== Protein abundance in budding yeast (Saccharomyces cerevisiae) cells at metaphase I of meiosis [1-262 of 786] ==

Diploid SK1 yeast in acetate sporulation medium were synchronised with an estradiol-inducible NDT80 prophase I block and collected 50 minutes after release, when most cells were in metaphase I. Whole-cell protein was digested, labelled with isobaric tags, and the peptides remaining after phosphopeptide enrichment were analysed to measure protein levels.

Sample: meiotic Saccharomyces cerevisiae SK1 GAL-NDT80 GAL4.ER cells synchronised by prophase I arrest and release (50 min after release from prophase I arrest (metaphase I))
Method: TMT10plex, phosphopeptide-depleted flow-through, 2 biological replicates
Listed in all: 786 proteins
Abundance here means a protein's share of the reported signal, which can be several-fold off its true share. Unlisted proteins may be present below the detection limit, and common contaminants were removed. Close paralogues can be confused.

{"Rank": 1, "Gene name": "TDH3", "Abundance (%)": 2.9}
{"Rank": 2, "Gene name": "TEF1", "Abundance (%)": 2.5}
{"Rank": 3, "Gene name": "PGK1", "Abundance (%)": 1.9}
{"Rank": 4, "Gene name": "ACS1", "Abundance (%)": 1.8}
{"Rank": 5, "Gene name": "ADH1", "Abundance (%)": 1.6}
{"Rank": 6, "Gene name": "HSC82", "Abundance (%)": 1.4}
{"Rank": 7, "Gene name": "SSA1", "Abundance (%)": 1.4}
{"Rank": 8, "Gene name": "MLS1", "Abundance (%)": 1.2}
{"Rank": 9, "Gene name": "ALD4", "Abundance (%)": 1.1}
{"Rank": 10, "Gene name": "PCK1", "Abundance (%)": 1.1}
{"Rank": 11, "Gene name": "ATP1", "Abundance (%)": 1.1}
{"Rank": 12, "Gene name": "PET9", "Abundance (%)": 1}
{"Rank": 13, "Gene name": "ACH1", "Abundance (%)": 0.99}
{"Rank": 14, "Gene name": "CDC19", "Abundance (%)": 0.99}
{"Rank": 15, "Gene name": "ENO1", "Abundance (%)": 0.96}
{"Rank": 16, "Gene name": "ICL1", "Abundance (%)": 0.94}
{"Rank": 17, "Gene name": "ENO2", "Abundance (%)": 0.9}
{"Rank": 18, "Gene name": "PDC1", "Abundance (%)": 0.9}
{"Rank": 19, "Gene name": "EFT1", "Abundance (%)": 0.85}
{"Rank": 20, "Gene name": "CIT1", "Abundance (%)": 0.84}
{"Rank": 21, "Gene name": "SSB1", "Abundance (%)": 0.84}
{"Rank": 22, "Gene name": "SSC1", "Abundance (%)": 0.76}
{"Rank": 23, "Gene name": "POR1", "Abundance (%)": 0.72}
{"Rank": 24, "Gene name": "ACO1", "Abundance (%)": 0.71}
{"Rank": 25, "Gene name": "RPL32", "Abundance (%)": 0.66}
{"Rank": 26, "Gene name": "HSP60", "Abundance (%)": 0.65}
{"Rank": 27, "Gene name": "ADH2", "Abundance (%)": 0.59}
{"Rank": 28, "Gene name": "GPM1", "Abundance (%)": 0.58}
{"Rank": 29, "Gene name": "ZEO1", "Abundance (%)": 0.58}
{"Rank": 30, "Gene name": "LPD1", "Abundance (%)": 0.56}
{"Rank": 31, "Gene name": "ATP2", "Abundance (%)": 0.56}
{"Rank": 32, "Gene name": "FBA1", "Abundance (%)": 0.55}
{"Rank": 33, "Gene name": "RPL8A", "Abundance (%)": 0.55}
{"Rank": 34, "Gene name": "RPS4B/RPS4A", "Abundance (%)": 0.55}
{"Rank": 35, "Gene name": "HSP12", "Abundance (%)": 0.5}
{"Rank": 36, "Gene name": "RPL2B/RPL2A", "Abundance (%)": 0.49}
{"Rank": 37, "Gene name": "TPI1", "Abundance (%)": 0.48}
{"Rank": 38, "Gene name": "RPS6B/RPS6A", "Abundance (%)": 0.47}
{"Rank": 39, "Gene name": "SHM2", "Abundance (%)": 0.45}
{"Rank": 40, "Gene name": "RPS1A", "Abundance (%)": 0.44}
{"Rank": 41, "Gene name": "PRB1", "Abundance (%)": 0.43}
{"Rank": 42, "Gene name": "RPS24B/RPS24A", "Abundance (%)": 0.43}
{"Rank": 43, "Gene name": "FUM1", "Abundance (%)": 0.42}
{"Rank": 44, "Gene name": "RPL13B/RPL13A", "Abundance (%)": 0.42}
{"Rank": 45, "Gene name": "PMA1/PMA2", "Abundance (%)": 0.41}
{"Rank": 46, "Gene name": "IDH1", "Abundance (%)": 0.4}
{"Rank": 47, "Gene name": "HTB2", "Abundance (%)": 0.39}
{"Rank": 48, "Gene name": "RPP0", "Abundance (%)": 0.39}
{"Rank": 49, "Gene name": "MDH1", "Abundance (%)": 0.39}
{"Rank": 50, "Gene name": "ACT1", "Abundance (%)": 0.39}
{"Rank": 51, "Gene name": "LSC2", "Abundance (%)": 0.38}
{"Rank": 52, "Gene name": "RPL35B/RPL35A", "Abundance (%)": 0.38}
{"Rank": 53, "Gene name": "IDP2", "Abundance (%)": 0.37}
{"Rank": 54, "Gene name": "FOX2", "Abundance (%)": 0.37}
{"Rank": 55, "Gene name": "RPS11B/RPS11A", "Abundance (%)": 0.37}
{"Rank": 56, "Gene name": "RPL14B/RPL14A", "Abundance (%)": 0.36}
{"Rank": 57, "Gene name": "RPL10", "Abundance (%)": 0.36}
{"Rank": 58, "Gene name": "SSE1", "Abundance (%)": 0.36}
{"Rank": 59, "Gene name": "MCR1", "Abundance (%)": 0.36}
{"Rank": 60, "Gene name": "CIT3", "Abundance (%)": 0.34}
{"Rank": 61, "Gene name": "PDH1", "Abundance (%)": 0.34}
{"Rank": 62, "Gene name": "RPL26B/RPL26A", "Abundance (%)": 0.34}
{"Rank": 63, "Gene name": "STI1", "Abundance (%)": 0.33}
{"Rank": 64, "Gene name": "BFR1", "Abundance (%)": 0.33}
{"Rank": 65, "Gene name": "RPS3", "Abundance (%)": 0.33}
{"Rank": 66, "Gene name": "RPL4A/RPL4B", "Abundance (%)": 0.33}
{"Rank": 67, "Gene name": "ERG13", "Abundance (%)": 0.33}
{"Rank": 68, "Gene name": "RPS16B/RPS16A", "Abundance (%)": 0.33}
{"Rank": 69, "Gene name": "RPL15A", "Abundance (%)": 0.33}
{"Rank": 70, "Gene name": "TMA19", "Abundance (%)": 0.33}
{"Rank": 71, "Gene name": "CPR1", "Abundance (%)": 0.32}
{"Rank": 72, "Gene name": "MDH2", "Abundance (%)": 0.32}
{"Rank": 73, "Gene name": "RPS9B/RPS9A", "Abundance (%)": 0.32}
{"Rank": 74, "Gene name": "RPL3", "Abundance (%)": 0.32}
{"Rank": 75, "Gene name": "ATP7", "Abundance (%)": 0.32}
{"Rank": 76, "Gene name": "PDI1", "Abundance (%)": 0.32}
{"Rank": 77, "Gene name": "CAT2", "Abundance (%)": 0.32}
{"Rank": 78, "Gene name": "BMH1", "Abundance (%)": 0.31}
{"Rank": 79, "Gene name": "RPL16B", "Abundance (%)": 0.31}
{"Rank": 80, "Gene name": "PGI1", "Abundance (%)": 0.31}
{"Rank": 81, "Gene name": "ADH3", "Abundance (%)": 0.3}
{"Rank": 82, "Gene name": "TSA1", "Abundance (%)": 0.3}
{"Rank": 83, "Gene name": "RPS17B/RPS17A", "Abundance (%)": 0.3}
{"Rank": 84, "Gene name": "IPP1", "Abundance (%)": 0.3}
{"Rank": 85, "Gene name": "RPL12B/RPL12A", "Abundance (%)": 0.29}
{"Rank": 86, "Gene name": "FAS1", "Abundance (%)": 0.29}
{"Rank": 87, "Gene name": "RPL11B/RPL11A", "Abundance (%)": 0.29}
{"Rank": 88, "Gene name": "ERG10", "Abundance (%)": 0.28}
{"Rank": 89, "Gene name": "RPS7B", "Abundance (%)": 0.28}
{"Rank": 90, "Gene name": "IDH2", "Abundance (%)": 0.28}
{"Rank": 91, "Gene name": "OM45", "Abundance (%)": 0.28}
{"Rank": 92, "Gene name": "RPS7A", "Abundance (%)": 0.28}
{"Rank": 93, "Gene name": "GPD1", "Abundance (%)": 0.28}
{"Rank": 94, "Gene name": "RPS20", "Abundance (%)": 0.27}
{"Rank": 95, "Gene name": "RPS18B/RPS18A", "Abundance (%)": 0.27}
{"Rank": 96, "Gene name": "LSP1", "Abundance (%)": 0.27}
{"Rank": 97, "Gene name": "CAR1", "Abundance (%)": 0.27}
{"Rank": 98, "Gene name": "FAS2", "Abundance (%)": 0.27}
{"Rank": 99, "Gene name": "ADK1", "Abundance (%)": 0.27}
{"Rank": 100, "Gene name": "COR1", "Abundance (%)": 0.26}
{"Rank": 101, "Gene name": "PAB1", "Abundance (%)": 0.26}
{"Rank": 102, "Gene name": "ILV5", "Abundance (%)": 0.26}
{"Rank": 103, "Gene name": "HXK1", "Abundance (%)": 0.26}
{"Rank": 104, "Gene name": "PBI2", "Abundance (%)": 0.26}
{"Rank": 105, "Gene name": "QCR2", "Abundance (%)": 0.25}
{"Rank": 106, "Gene name": "RPL6B", "Abundance (%)": 0.25}
{"Rank": 107, "Gene name": "TEF4", "Abundance (%)": 0.25}
{"Rank": 108, "Gene name": "VMA1", "Abundance (%)": 0.25}
{"Rank": 109, "Gene name": "GDH2", "Abundance (%)": 0.25}
{"Rank": 110, "Gene name": "RPL9B", "Abundance (%)": 0.25}
{"Rank": 111, "Gene name": "RPL25", "Abundance (%)": 0.25}
{"Rank": 112, "Gene name": "TKL1", "Abundance (%)": 0.25}
{"Rank": 113, "Gene name": "KGD1", "Abundance (%)": 0.24}
{"Rank": 114, "Gene name": "YEF3", "Abundance (%)": 0.24}
{"Rank": 115, "Gene name": "ATP5", "Abundance (%)": 0.24}
{"Rank": 116, "Gene name": "PIL1", "Abundance (%)": 0.24}
{"Rank": 117, "Gene name": "RPL18B/RPL18A", "Abundance (%)": 0.24}
{"Rank": 118, "Gene name": "RPL1B/RPL1A", "Abundance (%)": 0.24}
{"Rank": 119, "Gene name": "ASC1", "Abundance (%)": 0.24}
{"Rank": 120, "Gene name": "CRC1", "Abundance (%)": 0.24}
{"Rank": 121, "Gene name": "ALD6", "Abundance (%)": 0.24}
{"Rank": 122, "Gene name": "STM1", "Abundance (%)": 0.24}
{"Rank": 123, "Gene name": "EFB1", "Abundance (%)": 0.24}
{"Rank": 124, "Gene name": "RPL19B/RPL19A", "Abundance (%)": 0.24}
{"Rank": 125, "Gene name": "RPS19B/RPS19A", "Abundance (%)": 0.23}
{"Rank": 126, "Gene name": "RPL31A", "Abundance (%)": 0.23}
{"Rank": 127, "Gene name": "ATP3", "Abundance (%)": 0.23}
{"Rank": 128, "Gene name": "RPL24A", "Abundance (%)": 0.23}
{"Rank": 129, "Gene name": "TAL1", "Abundance (%)": 0.23}
{"Rank": 130, "Gene name": "KGD2", "Abundance (%)": 0.23}
{"Rank": 131, "Gene name": "BMH2", "Abundance (%)": 0.23}
{"Rank": 132, "Gene name": "RPS5", "Abundance (%)": 0.22}
{"Rank": 133, "Gene name": "SOD1", "Abundance (%)": 0.22}
{"Rank": 134, "Gene name": "PGM2", "Abundance (%)": 0.22}
{"Rank": 135, "Gene name": "CAR2", "Abundance (%)": 0.22}
{"Rank": 136, "Gene name": "RPS23B/RPS23A", "Abundance (%)": 0.22}
{"Rank": 137, "Gene name": "GLK1", "Abundance (%)": 0.22}
{"Rank": 138, "Gene name": "KAR2", "Abundance (%)": 0.22}
{"Rank": 139, "Gene name": "FAA1", "Abundance (%)": 0.22}
{"Rank": 140, "Gene name": "RPL5", "Abundance (%)": 0.22}
{"Rank": 141, "Gene name": "LEU1", "Abundance (%)": 0.22}
{"Rank": 142, "Gene name": "RPS2", "Abundance (%)": 0.21}
{"Rank": 143, "Gene name": "HHF1", "Abundance (%)": 0.21}
{"Rank": 144, "Gene name": "RPS8B/RPS8A", "Abundance (%)": 0.21}
{"Rank": 145, "Gene name": "CDC48", "Abundance (%)": 0.21}
{"Rank": 146, "Gene name": "BGL2", "Abundance (%)": 0.2}
{"Rank": 147, "Gene name": "ARG1", "Abundance (%)": 0.2}
{"Rank": 148, "Gene name": "PFK1", "Abundance (%)": 0.2}
{"Rank": 149, "Gene name": "SAH1", "Abundance (%)": 0.2}
{"Rank": 150, "Gene name": "YNK1", "Abundance (%)": 0.2}
{"Rank": 151, "Gene name": "PSA1", "Abundance (%)": 0.19}
{"Rank": 152, "Gene name": "CIT2", "Abundance (%)": 0.19}
{"Rank": 153, "Gene name": "RPL17B/RPL17A", "Abundance (%)": 0.19}
{"Rank": 154, "Gene name": "GPH1", "Abundance (%)": 0.19}
{"Rank": 155, "Gene name": "RPS0A", "Abundance (%)": 0.19}
{"Rank": 156, "Gene name": "RPL7A", "Abundance (%)": 0.19}
{"Rank": 157, "Gene name": "TIF1", "Abundance (%)": 0.19}
{"Rank": 158, "Gene name": "RPL21B/RPL21A", "Abundance (%)": 0.19}
{"Rank": 159, "Gene name": "SFC1", "Abundance (%)": 0.18}
{"Rank": 160, "Gene name": "VMA2", "Abundance (%)": 0.18}
{"Rank": 161, "Gene name": "RPL20B/RPL20A", "Abundance (%)": 0.18}
{"Rank": 162, "Gene name": "GUT2", "Abundance (%)": 0.18}
{"Rank": 163, "Gene name": "RPS14B/RPS14A", "Abundance (%)": 0.18}
{"Rank": 164, "Gene name": "PYC1/PYC2", "Abundance (%)": 0.18}
{"Rank": 165, "Gene name": "LSC1", "Abundance (%)": 0.18}
{"Rank": 166, "Gene name": "UGP1", "Abundance (%)": 0.17}
{"Rank": 167, "Gene name": "HOM6", "Abundance (%)": 0.17}
{"Rank": 168, "Gene name": "RIM4", "Abundance (%)": 0.17}
{"Rank": 169, "Gene name": "TDH2", "Abundance (%)": 0.17}
{"Rank": 170, "Gene name": "RPS31", "Abundance (%)": 0.17}
{"Rank": 171, "Gene name": "MRP8", "Abundance (%)": 0.17}
{"Rank": 172, "Gene name": "TSL1", "Abundance (%)": 0.17}
{"Rank": 173, "Gene name": "CYC1", "Abundance (%)": 0.17}
{"Rank": 174, "Gene name": "YRA1", "Abundance (%)": 0.17}
{"Rank": 175, "Gene name": "ECM33", "Abundance (%)": 0.17}
{"Rank": 176, "Gene name": "SBP1", "Abundance (%)": 0.17}
{"Rank": 177, "Gene name": "SDH1", "Abundance (%)": 0.17}
{"Rank": 178, "Gene name": "RPS25A/RPS25B", "Abundance (%)": 0.17}
{"Rank": 179, "Gene name": "GVP36", "Abundance (%)": 0.16}
{"Rank": 180, "Gene name": "LAT1", "Abundance (%)": 0.16}
{"Rank": 181, "Gene name": "ARC1", "Abundance (%)": 0.16}
{"Rank": 182, "Gene name": "SOD2", "Abundance (%)": 0.16}
{"Rank": 183, "Gene name": "HHT1", "Abundance (%)": 0.16}
{"Rank": 184, "Gene name": "INH1", "Abundance (%)": 0.16}
{"Rank": 185, "Gene name": "RPL36B/RPL36A", "Abundance (%)": 0.16}
{"Rank": 186, "Gene name": "ATP4", "Abundance (%)": 0.16}
{"Rank": 187, "Gene name": "PEP4", "Abundance (%)": 0.16}
{"Rank": 188, "Gene name": "HYP2", "Abundance (%)": 0.16}
{"Rank": 189, "Gene name": "ARA1", "Abundance (%)": 0.15}
{"Rank": 190, "Gene name": "AAC1", "Abundance (%)": 0.15}
{"Rank": 191, "Gene name": "YAT1", "Abundance (%)": 0.15}
{"Rank": 192, "Gene name": "FBP1", "Abundance (%)": 0.15}
{"Rank": 193, "Gene name": "SUC2", "Abundance (%)": 0.15}
{"Rank": 194, "Gene name": "YCP4", "Abundance (%)": 0.15}
{"Rank": 195, "Gene name": "ABF2", "Abundance (%)": 0.15}
{"Rank": 196, "Gene name": "HSP104", "Abundance (%)": 0.15}
{"Rank": 197, "Gene name": "YAT2", "Abundance (%)": 0.15}
{"Rank": 198, "Gene name": "MIR1", "Abundance (%)": 0.15}
{"Rank": 199, "Gene name": "RKI1", "Abundance (%)": 0.15}
{"Rank": 200, "Gene name": "RPS10A/RPS10B", "Abundance (%)": 0.15}
{"Rank": 201, "Gene name": "ADE17", "Abundance (%)": 0.15}
{"Rank": 202, "Gene name": "ERG20", "Abundance (%)": 0.14}
{"Rank": 203, "Gene name": "SEC53", "Abundance (%)": 0.14}
{"Rank": 204, "Gene name": "RPL34A/RPL34B", "Abundance (%)": 0.14}
{"Rank": 205, "Gene name": "OLA1", "Abundance (%)": 0.14}
{"Rank": 206, "Gene name": "WTM1", "Abundance (%)": 0.14}
{"Rank": 207, "Gene name": "GRS1", "Abundance (%)": 0.14}
{"Rank": 208, "Gene name": "RPS27B/RPS27A", "Abundance (%)": 0.14}
{"Rank": 209, "Gene name": "RPL23B/RPL23A", "Abundance (%)": 0.14}
{"Rank": 210, "Gene name": "HTA2/HTA1", "Abundance (%)": 0.14}
{"Rank": 211, "Gene name": "PRX1", "Abundance (%)": 0.13}
{"Rank": 212, "Gene name": "DUG1", "Abundance (%)": 0.13}
{"Rank": 213, "Gene name": "BAT2", "Abundance (%)": 0.13}
{"Rank": 214, "Gene name": "COX4", "Abundance (%)": 0.13}
{"Rank": 215, "Gene name": "MBF1", "Abundance (%)": 0.13}
{"Rank": 216, "Gene name": "HSP82", "Abundance (%)": 0.13}
{"Rank": 217, "Gene name": "RPS12", "Abundance (%)": 0.13}
{"Rank": 218, "Gene name": "RPL33A", "Abundance (%)": 0.13}
{"Rank": 219, "Gene name": "ACB1", "Abundance (%)": 0.13}
{"Rank": 220, "Gene name": "HSP10", "Abundance (%)": 0.13}
{"Rank": 221, "Gene name": "PDA1", "Abundance (%)": 0.13}
{"Rank": 222, "Gene name": "GAS1", "Abundance (%)": 0.13}
{"Rank": 223, "Gene name": "RPS13", "Abundance (%)": 0.13}
{"Rank": 224, "Gene name": "ERG6", "Abundance (%)": 0.13}
{"Rank": 225, "Gene name": "CYS4", "Abundance (%)": 0.13}
{"Rank": 226, "Gene name": "GFA1", "Abundance (%)": 0.13}
{"Rank": 227, "Gene name": "GND1", "Abundance (%)": 0.13}
{"Rank": 228, "Gene name": "DPS1", "Abundance (%)": 0.13}
{"Rank": 229, "Gene name": "MET17", "Abundance (%)": 0.13}
{"Rank": 230, "Gene name": "OYE2", "Abundance (%)": 0.13}
{"Rank": 231, "Gene name": "RPL6A", "Abundance (%)": 0.12}
{"Rank": 232, "Gene name": "TPM1", "Abundance (%)": 0.12}
{"Rank": 233, "Gene name": "ADY2", "Abundance (%)": 0.12}
{"Rank": 234, "Gene name": "GUS1", "Abundance (%)": 0.12}
{"Rank": 235, "Gene name": "MET6", "Abundance (%)": 0.12}
{"Rank": 236, "Gene name": "PET10", "Abundance (%)": 0.12}
{"Rank": 237, "Gene name": "TDH1", "Abundance (%)": 0.12}
{"Rank": 238, "Gene name": "SDH2", "Abundance (%)": 0.11}
{"Rank": 239, "Gene name": "RPL38", "Abundance (%)": 0.11}
{"Rank": 240, "Gene name": "RPS22B/RPS22A", "Abundance (%)": 0.11}
{"Rank": 241, "Gene name": "CPR6", "Abundance (%)": 0.11}
{"Rank": 242, "Gene name": "RTN1", "Abundance (%)": 0.11}
{"Rank": 243, "Gene name": "MDH3", "Abundance (%)": 0.11}
{"Rank": 244, "Gene name": "PFK2", "Abundance (%)": 0.11}
{"Rank": 245, "Gene name": "ATP17", "Abundance (%)": 0.11}
{"Rank": 246, "Gene name": "TRX2", "Abundance (%)": 0.11}
{"Rank": 247, "Gene name": "RPL27B/RPL27A", "Abundance (%)": 0.11}
{"Rank": 248, "Gene name": "EGD2", "Abundance (%)": 0.11}
{"Rank": 249, "Gene name": "QCR7", "Abundance (%)": 0.11}
{"Rank": 250, "Gene name": "CPR3", "Abundance (%)": 0.11}
{"Rank": 251, "Gene name": "RPL28", "Abundance (%)": 0.11}
{"Rank": 252, "Gene name": "STF1", "Abundance (%)": 0.11}
{"Rank": 253, "Gene name": "SSA2", "Abundance (%)": 0.11}
{"Rank": 254, "Gene name": "BAT1", "Abundance (%)": 0.11}
{"Rank": 255, "Gene name": "ADE12", "Abundance (%)": 0.1}
{"Rank": 256, "Gene name": "BCY1", "Abundance (%)": 0.1}
{"Rank": 257, "Gene name": "INO1", "Abundance (%)": 0.1}
{"Rank": 258, "Gene name": "SAM1", "Abundance (%)": 0.1}
{"Rank": 259, "Gene name": "ODC1", "Abundance (%)": 0.1}
{"Rank": 260, "Gene name": "RPS28A/RPS28B", "Abundance (%)": 0.1}
{"Rank": 261, "Gene name": "TIM11", "Abundance (%)": 0.1}
{"Rank": 262, "Gene name": "AHP1", "Abundance (%)": 0.1}

Besides glycolytic enzymes, translation factors and chaperones, enzymes of acetate use, the glyoxylate cycle and gluconeogenesis (ACS1, ACH1, MLS1, ICL1, PCK1) and ADH2 rank near the top. This fits cells that are respiring acetate in sporulation medium rather than fermenting glucose. Values are each protein's share of the total measured signal, not absolute amounts.